**PF3D7_0726400, Uncharacterized protein in Plasmodium falciparum [C0H4P4]**

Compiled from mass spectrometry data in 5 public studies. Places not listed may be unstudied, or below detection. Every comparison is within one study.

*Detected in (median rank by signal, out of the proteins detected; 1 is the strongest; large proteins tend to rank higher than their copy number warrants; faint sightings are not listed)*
gametocytes; no. 1100 of 4300 (1 study)
cultured cells; no. 1800 of 3800 (2 studies, 1500 to 2100)
asexual blood stage (Plasmodium falciparum with Homo sapiens); no. 2600 of 5900 (1 study)

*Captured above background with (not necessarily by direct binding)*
PhIL1-BirA-GFP with biotin vs wild-type 3D7 with biotin, in streptavidin pull-downs from Plasmodium falciparum PfPhIL1-BirA-GFP blood-stage parasites vs streptavidin pull-downs from Plasmodium falciparum 3D7 blood-stage parasites: 3.6x (n=2)
PfSAMS-GFP-BirA pull-down vs wild-type NF54 control pull-down, in streptavidin pull-downs from schizont-stage Plasmodium falciparum NF54 parasites cultured in human erythrocytes: quantified only in PfSAMS BioID (n=3)